## SH3L3 (SH3 domain-binding glutamic acid-rich-like protein 3), Salmo salar

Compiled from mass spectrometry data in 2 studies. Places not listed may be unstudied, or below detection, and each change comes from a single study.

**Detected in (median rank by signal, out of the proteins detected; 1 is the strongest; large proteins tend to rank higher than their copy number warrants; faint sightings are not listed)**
  skin mucus [#53 of 860 (1 study)]
  pituitary gland [#290 of 9400 (1 study)]
  medulla oblongata [#320 of 9100 (1 study)]
  optic tectum [#360 of 9400 (1 study)]
  cerebellum [#400 of 9300 (1 study)]
  telencephalon [#520 of 9700 (1 study)]